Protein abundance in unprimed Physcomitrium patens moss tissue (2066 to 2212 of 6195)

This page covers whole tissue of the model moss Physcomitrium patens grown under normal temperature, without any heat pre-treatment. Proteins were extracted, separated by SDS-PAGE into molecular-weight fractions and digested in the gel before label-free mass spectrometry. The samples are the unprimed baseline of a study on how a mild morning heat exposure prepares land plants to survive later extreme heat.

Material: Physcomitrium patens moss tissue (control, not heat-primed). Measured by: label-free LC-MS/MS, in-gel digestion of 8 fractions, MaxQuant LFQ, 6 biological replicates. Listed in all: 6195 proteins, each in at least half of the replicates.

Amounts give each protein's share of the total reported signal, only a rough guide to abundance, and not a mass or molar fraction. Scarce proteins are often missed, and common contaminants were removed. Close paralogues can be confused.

| gene | accession | protein | matched species | share (ppm) |
| --- | --- | --- | --- | --- |
| PHYPADRAFT_171278 | A9TPY0 | Uncharacterized protein | Physcomitrium patens | 29 |
| PHYPADRAFT_213846 | A9SMA0 | Phospholipase D | Physcomitrella patens | 29 |
| PHYPADRAFT_167840 | A9T3E2 | Predicted protein | Physcomitrella patens | 29 |
| PHYPADRAFT_187412 | A9SQR4 | 2-phosphoglycerate kinase | Physcomitrium patens | 29 |
| PHYPADRAFT_122072 | A9RZQ0 | Complex 1 LYR protein domain-containing protein | Physcomitrium patens | 29 |
| PHYPADRAFT_221391 | A9TE60 | Prefoldin subunit 3 | Physcomitrium patens | 29 |
| PHYPADRAFT_185446 | A9SIX7 | Acetyltransferase component of pyruvate dehydrogenase complex | Physcomitrella patens | 29 |
| PHYPADRAFT_176509 | A9RMR0 | protein-serine/threonine phosphatase | Physcomitrium patens | 29 |
| PHYPADRAFT_220472 | A9TAW7 | HR-like lesion-inducer | Physcomitrium patens | 29 |
| PHYPADRAFT_121941 | A9RZW7 | Predicted protein | Physcomitrella patens | 29 |
| PHYPADRAFT_121834 | A9RZJ8 | Calcium-transporting ATPase | Physcomitrella patens | 29 |
| PHYPADRAFT_143304 | A9TC03 | Predicted protein | Physcomitrella patens | 29 |
| PHYPADRAFT_211115 | A9SDG3 | Eukaryotic translation initiation factor 3 subunit M | Physcomitrium patens | 29 |
| PHYPADRAFT_49183 | A9U7H9 | Predicted protein | Physcomitrium patens | 29 |
| PHYPADRAFT_172636 | A9TY93 | Predicted protein | Physcomitrella patens | 29 |
| PHYPADRAFT_187320 | A9SQD0 | Predicted protein | Physcomitrella patens | 29 |
| PHYPADRAFT_226078 | A9TW86 | Predicted protein | Physcomitrella patens | 29 |
| PHYPADRAFT_46764 | A9T6R4 | Predicted protein | Physcomitrella patens | 29 |
| PHYPADRAFT_135392 | A9SUB5 | Predicted protein | Physcomitrella patens | 29 |
| PHYPADRAFT_182162 | A9S7Y9 | Predicted protein | Physcomitrella patens | 29 |
| PHYPADRAFT_98224 | A9TWI9 | Predicted protein | Physcomitrella patens | 29 |
| PHYPADRAFT_171858 | A9TTH7 | Peroxisomal membrane protein PEX14 | Physcomitrium patens | 29 |
| PHYPADRAFT_126748 | A9SAE6 | Predicted protein | Physcomitrella patens | 29 |
| PHYPADRAFT_132819 | A9SNL8 | Predicted protein | Physcomitrella patens | 29 |
| PHYPADRAFT_105339 | A9RX21 | monogalactosyldiacylglycerol synthase | Physcomitrium patens | 29 |
| PHYPADRAFT_65123 | A9REM6 | Predicted protein | Physcomitrella patens | 29 |
| PHYPADRAFT_161405 | A9RWE8 | rRNA adenine N(6)-methyltransferase | Physcomitrella patens | 29 |
| PHYPADRAFT_93165 | A9TIE9 | Predicted protein | Physcomitrella patens | 28 |
| PHYPADRAFT_212161 | A9SGR7 | Predicted protein | Physcomitrella patens | 28 |
| PHYPADRAFT_201908 | A9RFU0 | GOLD domain-containing protein | Physcomitrium patens | 28 |
| PHYPADRAFT_226877 | A9TZ87 | Protein ROOT HAIR DEFECTIVE 3 homolog | Physcomitrella patens | 28 |
| PHYPADRAFT_142102 | A9T925 | Predicted protein | Physcomitrella patens | 28 |
| PHYPADRAFT_103060 | A9U680 | Predicted protein | Physcomitrium patens | 28 |
| PHYPADRAFT_204424 | A9RPK3 | Geranylgeranyl diphosphate reductase, chloroplastic | Physcomitrium patens | 28 |
| PHYPADRAFT_99227 | A9TZ75 | Predicted protein | Physcomitrella patens | 28 |
| PHYPADRAFT_120815 | A9RXC3 | Predicted protein | Physcomitrella patens | 28 |
| PHYPADRAFT_194487 | A9TF59 | Long-chain-fatty-acid--CoA ligase | Physcomitrium patens | 28 |
| PHYPADRAFT_138021 | A9SZV3 | Lysine--tRNA ligase | Physcomitrella patens | 28 |
| RabA22 | A9RSL8 | Rab11/RabA-family small GTPase | Physcomitrium patens | 28 |
| PHYPADRAFT_176822 | A9RNX7 | Predicted protein | Physcomitrella patens | 28 |
| PHYPADRAFT_148302 | A9TNT7 | EKC/KEOPS complex subunit CGI121 | Physcomitrium patens | 28 |
| PHYPADRAFT_174128 | A9RE46 | Glycosyltransferase | Physcomitrella patens | 28 |
| PHYPADRAFT_47473 | A9SYF7 | Predicted protein | Physcomitrella patens | 28 |
| PHYPADRAFT_124948 | A9S6V5 | Predicted protein | Physcomitrella patens | 28 |
| PHYPADRAFT_162815 | A9S4M5 | Predicted protein | Physcomitrella patens | 28 |
| PHYPADRAFT_121352 | A9RY38 | Purple acid phosphatase | Physcomitrella patens | 28 |
| PHYPADRAFT_120649 | A9RWP4 | Predicted protein | Physcomitrella patens | 28 |
| PHYPADRAFT_150029 | A9TSW4 | Glyceraldehyde-3-phosphate dehydrogenase | Physcomitrella patens | 28 |
| PHYPADRAFT_203665 | A9RLI4 | Enoyl-CoA reductase | Physcomitrium patens | 28 |
| PHYPADRAFT_210905 | A9SCR8 | PCI domain-containing protein | Physcomitrium patens | 28 |
| PHYPADRAFT_116128 | A9RL96 | Predicted protein | Physcomitrella patens | 28 |
| PHYPADRAFT_107034 | A9SUV8 | Beta-amylase | Physcomitrium patens | 28 |
| PHYPADRAFT_161103 | A9RUT6 | Hydroxyethylthiazole kinase | Physcomitrium patens | 28 |
| PHYPADRAFT_162619 | A9S3E7 | Metalloenzyme domain-containing protein | Physcomitrium patens | 28 |
| PHYPADRAFT_231705 | A9SYE5 | Predicted protein | Physcomitrella patens | 28 |
| PHYPADRAFT_159322 | A9RIT9 | Methanethiol oxidase | Physcomitrium patens | 28 |
| PHYPADRAFT_225811 | A9TVD5 | UDP-glucose 6-dehydrogenase | Physcomitrium patens | 28 |
| PHYPADRAFT_108328 | A9TKA7 | Ribosomal protein L32e | Physcomitrium patens | 28 |
| PHYPADRAFT_176405 | A9RMD4 | Predicted protein | Physcomitrella patens | 27 |
| PHYPADRAFT_125059 | A9S7D7 | Predicted protein | Physcomitrella patens | 27 |
| PHYPADRAFT_129150 | A9SFM4 | Predicted protein | Physcomitrella patens | 27 |
| PHYPADRAFT_74042 | A9S3D4 | NADP-dependent oxidoreductase domain-containing protein | Physcomitrium patens | 27 |
| PHYPADRAFT_170305 | A9TIT4 | Ubiquitin-fold modifier 1 | Physcomitrella patens | 27 |
| PHYPADRAFT_176656 | A9RNC5 | RNA helicase | Physcomitrium patens | 27 |
| PHYPADRAFT_178321 | A9RUW0 | Dephospho-CoA kinase | Physcomitrium patens | 27 |
| PHYPADRAFT_160797 | A9RSR8 | OBG-type G domain-containing protein | Physcomitrium patens | 27 |
| PHYPADRAFT_81243 | A9SM42 | Predicted protein | Physcomitrella patens | 27 |
| RabA23 | A9RQ44 | Rab11/RabA-family small GTPase | Physcomitrium patens | 27 |
| PHYPADRAFT_2268 | A9TMW8 | Predicted protein | Physcomitrella patens | 27 |
| PHYPADRAFT_185246 | A9SIC2 | Rhodanese domain-containing protein | Physcomitrium patens | 27 |
| PHYPADRAFT_110073 | A9SSN4 | Gamma-interferon-inducible lysosomal thiol reductase | Physcomitrium patens | 27 |
| PHYPADRAFT_70546 | A9RU07 | Uncharacterized protein | Physcomitrella patens | 27 |
| PHYPADRAFT_148610 | A9TPM4 | Predicted protein | Physcomitrella patens | 27 |
| PHYPADRAFT_177720 | A9RSG2 | Predicted protein | Physcomitrella patens | 27 |
| PHYPADRAFT_192990 | A9T9Z3 | MPN domain-containing protein | Physcomitrium patens | 27 |
| PHYPADRAFT_134389 | A9SRZ4 | Predicted protein | Physcomitrella patens | 27 |
| SLY1A | A9T9F7 | SM/Sec1-family protein | Physcomitrium patens | 27 |
| PHYPADRAFT_1873 | A9U195 | Predicted protein | Physcomitrella patens | 27 |
| PHYPADRAFT_217599 | A9T018 | Predicted protein | Physcomitrella patens | 27 |
| PHYPADRAFT_207886 | A9S235 | Ubiquitin carboxyl-terminal hydrolase | Physcomitrium patens | 27 |
| PHYPADRAFT_163682 | A9S9Y1 | Phosphoglycerate kinase | Physcomitrium patens | 27 |
| ALDH23A | A9RN60 | Uncharacterized protein | Physcomitrella patens | 27 |
| PHYPADRAFT_217956 | A9T1E8 | Peptidyl-prolyl cis-trans isomerase | Physcomitrium patens | 27 |
| PHYPADRAFT_183729 | A9SDG8 | PCI domain-containing protein | Physcomitrium patens | 27 |
| PHYPADRAFT_171344 | A9TQC5 | LysM domain-containing protein | Physcomitrium patens | 27 |
| PHYPADRAFT_192955 | A9T9V4 | Predicted protein | Physcomitrella patens | 27 |
| PHYPADRAFT_122302 | A9S0G0 | Predicted protein | Physcomitrella patens | 27 |
| PHYPADRAFT_115428 | A9RJJ8 | Predicted protein | Physcomitrella patens | 27 |
| ppabcg22 | A9TYR6 | ATP-binding cassette transporter, subfamily G, member 22, group PDR protein PpABCG22 | Physcomitrella patens | 27 |
| PHYPADRAFT_145901 | A9TI16 | Predicted protein | Physcomitrella patens | 27 |
| PHYPADRAFT_218702 | A9T438 | X8 domain-containing protein | Physcomitrium patens | 27 |
| PHYPADRAFT_115006 | A9RIX8 | Predicted protein | Physcomitrella patens | 27 |
| PHYPADRAFT_205864 | A9RV59 | Carbonic anhydrase | Physcomitrium patens | 27 |
| PHYPADRAFT_57901 | A9SI44 | TOG domain-containing protein | Physcomitrium patens | 27 |
| PHYPADRAFT_185348 | A9SIP7 | Isocitrate dehydrogenase | Physcomitrium patens | 27 |
| PHYPADRAFT_234014 | A9SSG1 | Predicted protein | Physcomitrella patens | 27 |
| PHYPADRAFT_169638 | A9TEN3 | Predicted protein | Physcomitrella patens | 26 |
| PHYPADRAFT_182684 | A9S9Z9 | Uncharacterized protein | Physcomitrella patens | 26 |
| PHYPADRAFT_117530 | A9RPA0 | Predicted protein | Physcomitrella patens | 26 |
| PHYPADRAFT_43007 | A9SK35 | Predicted protein | Physcomitrella patens | 26 |
| PHYPADRAFT_139285 | A9T2K6 | Predicted protein | Physcomitrella patens | 26 |
| PHYPADRAFT_234042 | A9SSY8 | Uncharacterized protein | Physcomitrium patens | 26 |
| PHYPADRAFT_161159 | A9RV35 | Uncharacterized protein | Physcomitrium patens | 26 |
| PHYPADRAFT_63283 | A9TGY4 | Chalcone synthase | Physcomitrium patens | 26 |
| PHYPADRAFT_71397 | A9RWB9 | Predicted protein | Physcomitrella patens | 26 |
| PHYPADRAFT_159574 | A9RK51 | J domain-containing protein | Physcomitrium patens | 26 |
| PHYPADRAFT_201614 | A9RDQ7 | Predicted protein | Physcomitrella patens | 26 |
| PHYPADRAFT_164294 | A9SDB0 | Predicted protein | Physcomitrella patens | 26 |
| PHYPADRAFT_153066 | A9TZH5 | Predicted protein | Physcomitrella patens | 26 |
| PHYPADRAFT_175218 | A9RIM7 | TOG domain-containing protein | Physcomitrium patens | 26 |
| PHYPADRAFT_169111 | A9TBC1 | Uncharacterized protein | Physcomitrium patens | 26 |
| PHYPADRAFT_110385 | A9TIJ2 | Cysteine proteinase inhibitor | Physcomitrium patens | 26 |
| PHYPADRAFT_118845 | A9RSY7 | Predicted protein | Physcomitrella patens | 26 |
| PHYPADRAFT_104607 | A9RI71 | Phospholipase D | Physcomitrium patens | 26 |
| PHYPADRAFT_224996 | A9TSJ5 | HVA22-like protein | Physcomitrium patens | 26 |
| PHYPADRAFT_146718 | A9TK03 | Predicted protein | Physcomitrella patens | 26 |
| VTI1A3 | A9U3W6 | Qb-SNARE, VTI1-family | Physcomitrium patens | 26 |
| PHYPADRAFT_130801 | A9SJF5 | Predicted protein | Physcomitrella patens | 26 |
| PHYPADRAFT_116021 | A9RLF0 | Predicted protein | Physcomitrella patens | 26 |
| PHYPADRAFT_123802 | A9S407 | Predicted protein | Physcomitrella patens | 26 |
| PHYPADRAFT_117800 | A9RQJ8 | Predicted protein | Physcomitrella patens | 26 |
| PHYPADRAFT_190253 | A9SZX5 | Glutamate dehydrogenase | Physcomitrium patens | 26 |
| LOC112274147 | A9RTB7 | methylmalonate-semialdehyde dehydrogenase (CoA acylating) | Physcomitrium patens | 26 |
| PHYPADRAFT_177754 | A9RSL2 | Predicted protein | Physcomitrella patens | 26 |
| PHYPADRAFT_178304 | A9RUT3 | Transcription initiation factor IIA subunit 2 | Physcomitrium patens | 25 |
| PHYPADRAFT_88753 | A9T6K3 | Uncharacterized protein | Physcomitrella patens | 25 |
| PHYPADRAFT_206589 | A9RXI1 | DSBA-like thioredoxin domain-containing protein | Physcomitrium patens | 25 |
| PHYPADRAFT_113976 | A9RGV1 | Predicted protein | Physcomitrella patens | 25 |
| PHYPADRAFT_234838 | A9SGV3 | 60S ribosomal protein L3 | Physcomitrium patens | 25 |
| PHYPADRAFT_176912 | A9RPE9 | Histidine kinase/HSP90-like ATPase domain-containing protein | Physcomitrium patens | 25 |
| PHYPADRAFT_187879 | A9SSD2 | EF-hand domain-containing protein | Physcomitrium patens | 25 |
| PHYPADRAFT_47533 | A9SQ74 | Predicted protein | Physcomitrella patens | 25 |
| PHYPADRAFT_143199 | A9TBP6 | Predicted protein | Physcomitrella patens | 25 |
| PHYPADRAFT_168860 | A9TA14 | Predicted protein | Physcomitrella patens | 25 |
| PHYPADRAFT_224035 | A9TNW3 | Mitochondrial import receptor subunit TOM20 | Physcomitrium patens | 25 |
| Act1 | Q6TYS2 | Actin 1 | Physcomitrium patens | 25 |
| PHYPADRAFT_129080 | A9SG21 | Predicted protein | Physcomitrella patens | 25 |
| PHYPADRAFT_121130 | A9RY59 | Predicted protein | Physcomitrella patens | 25 |
| PHYPADRAFT_195387 | A9TIJ1 | Cysteine proteinase inhibitor | Physcomitrium patens | 25 |
| PHYPADRAFT_167354 | A9SZY0 | Plastid lipid-associated protein/fibrillin conserved domain-containing protein | Physcomitrium patens | 25 |
| PHYPADRAFT_145942 | A9TI84 | Reticulon-like protein | Physcomitrella patens | 25 |
| PHYPADRAFT_169934 | A9TGD7 | Predicted protein | Physcomitrella patens | 25 |
| PHYPADRAFT_149981 | A9TSR3 | Predicted protein | Physcomitrella patens | 25 |
| PHYPADRAFT_152430 | A9TXW3 | Chalcone synthase | Physcomitrium patens | 25 |
| PHYPADRAFT_214065 | A9SNA3 | Large ribosomal subunit protein uL18 C-terminal eukaryotes domain-containing protein | Physcomitrium patens | 25 |
| PHYPADRAFT_147168 | A9TL09 | Mitochondrial Rho GTPase | Physcomitrella patens | 25 |
| PHYPADRAFT_107724 | A9T9P5 | NADP-dependent oxidoreductase domain-containing protein | Physcomitrium patens | 25 |